**ALDH8A1 (2-aminomuconic semialdehyde dehydrogenase), Homo sapiens**

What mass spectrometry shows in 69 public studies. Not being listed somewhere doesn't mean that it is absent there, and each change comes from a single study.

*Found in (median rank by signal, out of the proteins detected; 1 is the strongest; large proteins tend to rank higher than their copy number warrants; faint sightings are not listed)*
* hepatocyte spheroids  rank 180 of 3200 (3 studies, 160 to 250)
* primary hepatocytes  rank 280 of 4900 (3 studies, 220 to 290)
* hepatocytes  rank 250 of 3500 (7 studies, 88 to 620)
* liver  rank 290 of 4700 (20 studies, middle half 230 to 380)
* seminal vesicle  rank 200 of 1800 (1 study)
* adrenal gland  rank 340 of 3600 (1 study)
* kidney tubulointerstitium  rank 480 of 6800 (1 study)
* liver perfusate  rank 92 of 170 (1 study)
* liver spheroids  rank 510 of 3700 (2 studies, 440 to 590)
* kidney cortex  rank 870 of 4600 (2 studies, 640 to 1100)
* kidney  rank 760 of 3100 (8 studies, middle half 590 to 870)
* DKFZ-BT40 cells  rank 1300 of 5600 (1 study)
* bile  rank 780 of 2000 (2 studies, 650 to 920)
* metastatic pancreatic ductal adenocarcinoma tumor  rank 1500 of 7000 (1 study)
* tubulointerstitium  rank 860 of 1300 (1 study)
* kidney tubules  rank 1900 of 5000 (1 study)
* liver metastasis  rank 2600 of 7000 (1 study)
* DKFZ-BT66 cells  rank 2300 of 5700 (1 study)
* A549 cells (Homo sapiens with Simian adenovirus Y25 with Severe acute respiratory syndrome coronavirus 2)  rank 3200 of 6400 (1 study)
* iPSC-derived cardiomyocytes  rank 3800 of 6500 (1 study)
* cardiac organoids  rank 3400 of 5100 (2 studies, 2200 to 4500)
* A549 cells (Homo sapiens with Influenza A virus)  rank 4900 of 8600 (1 study)
* exocrine pancreas parenchyma  rank 4100 of 5900 (1 study)
* NCI-H660 cells  rank 5400 of 9500 (1 study)
* foreskin fibroblasts  rank 5800 of 8800 (1 study)

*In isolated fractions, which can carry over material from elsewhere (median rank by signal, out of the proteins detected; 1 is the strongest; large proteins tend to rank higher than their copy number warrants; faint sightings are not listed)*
* liver, RIPA-insoluble fraction  rank 230 of 1600 (1 study)
* liver, RIPA-soluble fraction  rank 330 of 2200 (1 study)
* liver, S9 fraction  rank 230 of 850 (1 study)
* primary hepatocytes, culture medium  rank 240 of 870 (1 study)
* liver, microsomes  rank 540 of 3800 (1 study)
* liver, low-speed pellet  rank 600 of 3600 (1 study)
* kidney tubulointerstitium, extracellular matrix-enriched fraction  rank 400 of 1500 (1 study)
* iPSC-derived astrocytes, extracellular vesicles  rank 1100 of 3600 (1 study)

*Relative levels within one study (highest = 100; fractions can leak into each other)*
* hepatocytes 100, Kupffer cells 14
* fractions of MDA-MB-231 cells: motile vesicles 100, large extracellular vesicles 83, small extracellular vesicles 59, blebbisomes 35

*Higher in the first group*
* embryoid body differentiation vs undifferentiated stem cells, in embryoid bodies differentiated from human HS980 embryonic stem cells vs human HS980 embryonic stem cells: 1.8× (n=3)
* day 7 of neuronal differentiation vs undifferentiated iPSCs, in human KOLF2.1J iPSCs differentiated into neurons in culture: quantified only in day 7 (n=5)
* day 10 of neuronal differentiation vs undifferentiated iPSCs, in human KOLF2.1J iPSCs differentiated into neurons in culture: quantified only in day 10 (n=5)
* day 14 of neuronal differentiation vs undifferentiated iPSCs, in human KOLF2.1J iPSCs differentiated into neurons in culture: quantified only in day 14 (n=5)
* day 21 of neuronal differentiation vs undifferentiated iPSCs, in human KOLF2.1J iPSCs differentiated into neurons in culture: quantified only in day 21 (n=5)
* day 28 of neuronal differentiation vs undifferentiated iPSCs, in human KOLF2.1J iPSCs differentiated into neurons in culture: quantified only in day 28 (n=5)
* day 13 of differentiation vs day 0 iPSCs, in human Ff-I01 iPSCs differentiated into hepatocyte-like cells in 2D culture: 3.4× (n=3)
* day 21 of differentiation vs day 0 iPSCs, in human Ff-I01 iPSCs differentiated into hepatocyte-like cells in 2D culture: 39× (n=3)
* hepatocellular carcinoma vs intrahepatic cholangiocarcinoma on normal liver, in fresh-frozen tumour tissue from patients with liver or bile duct cancers: 6.8× (n=6)
* day 3 vs day 0 of neuronal induction, 2D culture, in human ReNcell neural stem cells differentiated into neurons: 1.9× (n=2)
* day 8 vs day 0 of neuronal induction, 2D culture, in human ReNcell neural stem cells differentiated into neurons: 4.3× (n=2)
* day 18 vs day 0 of neuronal induction, 2D culture, in human ReNcell neural stem cells differentiated into neurons: 5.9× (n=2)
* day 18 vs day 0 of neuronal induction, 3D culture, in human ReNcell neural stem cells differentiated into neurons: 4.4× (n=2)

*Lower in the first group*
* serum-free substitute vs fetal bovine serum at seeding, 1 week culture, in 3D spheroids of primary human hepatocytes: 1.7× (n=4)
* 1000 nM PTN vs untreated, in human iPSC-derived microglia-like cells: 2.2× (n=4)
* chromophobe renal cell carcinoma tumour vs adjacent healthy kidney tissue, in adjacent non-tumour kidney tissue from patients with chromophobe renal cell carcinoma: quantified only in healthy kidney (n=10)
* polyomavirus BK nephropathy vs stable graft function control, in formalin-fixed paraffin-embedded kidney transplant biopsies from patients: 2.7× (n=5, technical repeats)
* hepatocellular carcinoma tumor vs adjacent non-tumor tissue, in liver tissue from patients with hepatocellular carcinoma: 14× (n=124)
* hepatocellular carcinoma tumor vs matched adjacent non-tumor tissue, in liver tissue of hepatocellular carcinoma patients: 7.3× (n=8)
* lymphocyte-rich hepatocellular carcinoma vs adjacent normal tissue, in formalin-fixed paraffin-embedded liver tissue from patients with hepatocellular carcinoma: 3.1× (n=13)
* hepatocellular carcinoma tumor vs adjacent non-tumorous liver, in immune cell-depleted cell pellets (tumor, hepatocyte and stromal cells) from liver tissue of patients with hepatocellular carcinoma: 10× (n=29)
* severe alcohol-related hepatitis vs healthy liver, in RIPA-soluble protein fraction of human liver tissue: 8.4× (n=11)
* alcohol-related cirrhosis vs healthy liver, in RIPA-soluble protein fraction of human liver tissue: 1.6× (n=11)
* severe alcohol-related hepatitis vs alcohol-related cirrhosis, in RIPA-soluble protein fraction of human liver tissue: 4.2× (n=12)
* severe alcohol-related hepatitis vs healthy liver, in RIPA-insoluble protein fraction of human liver tissue: 3.7× (n=11)
* severe alcohol-related hepatitis vs alcohol-related cirrhosis, in RIPA-insoluble protein fraction of human liver tissue: 2.8× (n=11)

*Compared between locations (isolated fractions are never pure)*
* hepatic stellate cells vs hepatocytes, in Homo sapiens: quantified only in Hepatocytes (n=3)
* liver sinusoidal endothelial cells vs hepatocytes, in Homo sapiens: quantified only in Hepatocytes (n=3)
* MoVes vs small EVs, in extracellular vesicles from human MDA-MB-231 breast cancer cells: 1.6× higher (n=3)